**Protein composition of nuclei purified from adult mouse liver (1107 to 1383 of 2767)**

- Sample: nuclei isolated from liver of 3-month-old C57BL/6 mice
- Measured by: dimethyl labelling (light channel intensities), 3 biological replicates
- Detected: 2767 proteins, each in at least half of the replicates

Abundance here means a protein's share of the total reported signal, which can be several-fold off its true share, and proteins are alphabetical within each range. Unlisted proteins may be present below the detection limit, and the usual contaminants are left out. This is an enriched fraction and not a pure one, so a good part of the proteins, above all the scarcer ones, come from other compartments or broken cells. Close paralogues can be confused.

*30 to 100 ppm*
Abat: known location: mitochondrion; Abcd3: known location: peroxisome; Acox2: known location: peroxisome; Agxt2: known location: mitochondrion; Aldh1a7: known location: cytoplasm; Aldh5a1: known location: mitochondrion; Als2; Anp32e: known location: cytoplasm and nucleus; Anxa2: known location: secreted and extracellular space; Anxa4: known location: zymogen granule membrane; Ap1b1: known location: cytoplasmic vesicle and clathrin-coated vesicle membrane; Ap2m1: known location: cell membrane and membrane; Apex1: known location: nucleus and nucleolus; Apoa5: known location: secreted and early endosome; Arid1a: known location: nucleus; Arid4a: known location: nucleus; Atp2a2: known location: endoplasmic reticulum and sarcoplasmic reticulum membrane; Atp5me: known location: mitochondrion; Atp5mg: known location: mitochondrion; B2m: known location: secreted; Bag5; Bmal1: known location: nucleus and cytoplasm; Brix1: known location: nucleus and nucleolus.
Calu: known location: endoplasmic reticulum and Golgi; Cand1: known location: cytoplasm and nucleus; Capza2; Cbr1: known location: cytoplasm; Ccnk: known location: nucleus; Cd2bp2: known location: cytoplasm and nucleus; Cdk12: known location: nucleus; Cdk9: known location: nucleus and cytoplasm; Cdkn2aip: known location: nucleus and nucleoplasm; Cebpb: known location: nucleus and cytoplasm; Cela2a: known location: secreted; Ces2g; Cfl1: known location: nucleus and cytoplasm; Cirbp: known location: nucleus and nucleoplasm; Cmtr1: known location: nucleus; Col6a5: known location: secreted and extracellular space; Cope: known location: cytoplasm and Golgi; Cox4i1: known location: mitochondrion; Cryzl1: known location: early endosome; Cryzl2; Csad; Ctif: known location: cytoplasm and perinuclear region; Ctrl.
Cwf19l2; Cyb5b: known location: mitochondrion; Cyp27a1: known location: mitochondrion; Cyp2c54: known location: endoplasmic reticulum and microsome membrane; Cyp2d22; Cyp2j5: known location: endoplasmic reticulum and microsome membrane; Cyp3a13: known location: endoplasmic reticulum and microsome membrane; Cyp4a14: known location: endoplasmic reticulum and microsome membrane; Dctn2: known location: cytoplasm and cytoskeleton; Ddx18: known location: nucleus and nucleolus; Ddx27: known location: nucleus and nucleolus; Ddx47: known location: nucleus and nucleolus; Decr2: known location: peroxisome; Des: known location: cytoplasm and myofibril; Dhx16; Dhx35; Dnajb4: known location: cytoplasm and cell membrane; Dtx3l: known location: cytoplasm and nucleus; Dync2h1: known location: cytoplasm and cytoskeleton; Ebna1bp2: known location: nucleus and nucleolus; Ebp: known location: endoplasmic reticulum and nucleus; Echdc2: known location: mitochondrion; Eci2: known location: mitochondrion and peroxisome.
Ehmt1: known location: nucleus and chromosome; Eif2a; Eif3d: known location: cytoplasm; Eif3i: known location: cytoplasm; Eif3m: known location: cytoplasm; Eloa: known location: nucleus; Elovl2: known location: endoplasmic reticulum; Emg1: known location: nucleus and nucleolus; Erap1: known location: endoplasmic reticulum; Erlin2: known location: endoplasmic reticulum; Erp44: known location: endoplasmic reticulum; Esd: known location: cytoplasm and cytoplasmic vesicle; Etf1: known location: cytoplasm; Exosc3: known location: cytoplasm and nucleus; Exosc6: known location: cytoplasm and nucleus; Exosc8: known location: cytoplasm and nucleus; Faah: known location: endoplasmic reticulum and Golgi; Fam98b: known location: nucleus and cytoplasm; Farsa: known location: cytoplasm; Farsb: known location: cytoplasm; Fdps: known location: cytoplasm; Fnbp4; Gatad2a: known location: nucleus and chromosome.
Gatd3: known location: mitochondrion; Gckr: known location: cytoplasm and nucleus; Gcn1: known location: cytoplasm; Glo1; Gls2: known location: mitochondrion; Gmeb2: known location: nucleus and cytoplasm; Gnb1; Gnl2: known location: nucleus and nucleolus; Gpd1: known location: cytoplasm; Gpi: known location: cytoplasm and secreted; Gpkow: known location: nucleus; Gtf2i: known location: cytoplasm and nucleus; Gtf3c2: known location: nucleus; H1-4: known location: nucleus and chromosome; H6pd: known location: endoplasmic reticulum; Haao: known location: cytoplasm and cytosol; Hacd3: known location: endoplasmic reticulum; Hdgfl3: known location: nucleus; Hint2: known location: mitochondrion; Hmox1: known location: endoplasmic reticulum; Hsd17b12: known location: endoplasmic reticulum; Hsd17b8: known location: mitochondrion; Hsd3b3/Hsd3b6/Hsd3b2: known location: endoplasmic reticulum and mitochondrion.
Igha; Ighg2c: known location: secreted; Iigp1: known location: cytoplasm and nucleus; Ints10: known location: nucleus; Ints12: known location: nucleus; Ints8: known location: nucleus and chromosome; Keg1: known location: cytoplasm and cytoskeleton; Khk; Lig3: known location: nucleus; Lsm7: known location: nucleus; Mak16: known location: nucleus and nucleolus; Manf: known location: secreted and endoplasmic reticulum; Maob: known location: mitochondrion; Mbd2: known location: nucleus and chromosome; Mbd3: known location: nucleus and chromosome; Mccc1: known location: mitochondrion; Mcts1/Mcts2: known location: cytoplasm; Med14: known location: nucleus; Med17: known location: nucleus; Med24: known location: nucleus; Med4: known location: nucleus; Med8: known location: nucleus; Mmut: known location: mitochondrion and cytoplasm.
Mphosph6: known location: nucleus and nucleolus; Mphosph8: known location: nucleus and chromosome; Mrrf: known location: mitochondrion; Mtarc2: known location: mitochondrion and peroxisome; Myl12b; Myo1b; Ndufa4: known location: mitochondrion; Ndufab1: known location: mitochondrion; Nelfb: known location: nucleus; Nelfcd: known location: nucleus; Nfib: known location: nucleus; Nipsnap1: known location: mitochondrion; Nmd3: known location: cytoplasm and nucleus; Nol9: known location: nucleus and nucleolus; Nomo1: known location: endoplasmic reticulum; Nop14: known location: nucleus and nucleolus; Nr1h4: known location: nucleus; Nudt16l1: known location: nucleus; Nudt7: known location: peroxisome; Nup188: known location: nucleus and nuclear pore complex; Ogdh: known location: mitochondrion and nucleus; Ola1: known location: cytoplasm and nucleus; Oplah: known location: cytoplasm and cytosol.
Pabpc4; Park7: known location: cell membrane and cytoplasm; Pbrm1: known location: nucleus; Pcca: known location: mitochondrion; Pccb: known location: mitochondrion; Pcgf2: known location: nucleus; Pcna: known location: nucleus; Pcyt1b: known location: endoplasmic reticulum and cytoplasm; Pdha1: known location: mitochondrion; Pecr: known location: peroxisome; Pelo: known location: cytoplasm; Pgam1; Phb2: known location: mitochondrion and cytoplasm; Phc3: known location: nucleus; Pipox: known location: peroxisome; Plec: known location: cytoplasm and cytoskeleton; Pnisr: known location: nucleus; Polr1c: known location: nucleus and cytoplasm; Polr2f: known location: nucleus and nucleolus; Polr2i: known location: nucleus and nucleolus; Pom121: known location: nucleus and nuclear pore complex; Ppa1: known location: cytoplasm; Ppp4r3a: known location: cytoplasm and cytoskeleton.
Pqbp1: known location: nucleus and cytoplasmic granule; Prdx2: known location: cytoplasm; Prelp: known location: secreted and extracellular space; Prxl2a: known location: cytoplasm and secreted; Psmb8: known location: cytoplasm and nucleus; Psmd4; Psmd8; Ptk2: known location: cell junction and focal adhesion; Rab6b: known location: Golgi and endoplasmic reticulum; Rab7a: known location: cytoplasmic vesicle and phagosome membrane; Rap1a: known location: cell membrane and cell junction; Raver1: known location: nucleus and cytoplasm; Rbm19: known location: nucleus and nucleolus; Rbm33: known location: nucleus and cytoplasm; Rbm7: known location: nucleus and nucleoplasm; Rcl1: known location: nucleus and nucleolus; Rdh16: known location: endoplasmic reticulum and microsome membrane; Reep6: known location: endoplasmic reticulum and cytoplasmic vesicle; Rnpc3: known location: nucleus; Rpp30: known location: nucleus and nucleolus; Rxra: known location: nucleus and cytoplasm; S100a1: known location: cytoplasm and sarcoplasmic reticulum; Sacm1l: known location: endoplasmic reticulum and Golgi.
Sap130: known location: nucleus; Scaf8: known location: nucleus; Scd1/Scd3/Scd2: known location: endoplasmic reticulum and microsome membrane; Sec14l2: known location: cytoplasm and nucleus; Sec23a: known location: cytoplasmic vesicle and copii-coated vesicle membrane; Sec61a1: known location: endoplasmic reticulum; Senp2: known location: nucleus and nuclear pore complex; Sephs2; Septin9: known location: cytoplasm and cytoskeleton; Serpina1c: known location: secreted; Slc25a1: known location: mitochondrion; Slc25a3: known location: mitochondrion; Slu7: known location: nucleus and cytoplasm; Smarca4: known location: nucleus; Smarcc1: known location: nucleus and cytoplasm; Smarcd1: known location: nucleus; Spen: known location: nucleus; Spout1: known location: cytoplasm and cytoskeleton; Sptbn1: known location: cytoplasm and cytoskeleton; Sri: known location: cytoplasm and sarcoplasmic reticulum membrane; Srp54: known location: nucleus and cytoplasm; Srp68: known location: cytoplasm and nucleus; Ssr4: known location: endoplasmic reticulum.
Stat3: known location: cytoplasm and nucleus; Sucla2: known location: mitochondrion; Supt4h1b/Supt4h1a: known location: nucleus; Surf6: known location: nucleus and nucleoplasm; Taf10: known location: nucleus; Taf4; Taf9: known location: nucleus; Tapbp: known location: endoplasmic reticulum; Tbl1x: known location: nucleus; Tcp1: known location: cytoplasm and cytosol; Tex10: known location: nucleus and nucleolus; Thyn1: known location: nucleus; Timm8a1/Timm8a2: known location: mitochondrion; Tln1: known location: cell projection and ruffle membrane; Top1: known location: nucleus and nucleolus; Tox4: known location: nucleus and chromosome; Tpm3: known location: cytoplasm and cytoskeleton; Tpp1: known location: lysosome and melanosome; Tpt1: known location: cytoplasm; Trim26: known location: cytoplasm and nucleus; Ttr: known location: secreted; Txn: known location: nucleus and cytoplasm; Txnl1: known location: cytoplasm and nucleus.
Ubp1: known location: nucleus; Uchl5: known location: cytoplasm and nucleus; Ugdh; Ugt1a9: known location: endoplasmic reticulum; Uqcrb: known location: mitochondrion; Urb1: known location: nucleus and nucleolus; Usp7: known location: nucleus and cytoplasm; Utp3: known location: nucleus and nucleolus; Vapa: known location: endoplasmic reticulum and cell membrane; Vdac2: known location: mitochondrion and membrane; Vkorc1l1: known location: endoplasmic reticulum; Wdr3: known location: nucleus and nucleolus; Wdr74: known location: nucleus and nucleolus; Xpo7: known location: cytoplasm and nucleus; Xrcc1: known location: nucleus and chromosome; Xrcc5: known location: nucleus and nucleolus; Yeats4: known location: nucleus; Ywhah: known location: cytoplasm; Ywhaq: known location: cytoplasm; Yy1: known location: nucleus and cytoplasm; Zfpm1: known location: nucleus; Zgpat: known location: nucleus; Znf318: known location: nucleus.
Znf593: known location: nucleus and nucleolus.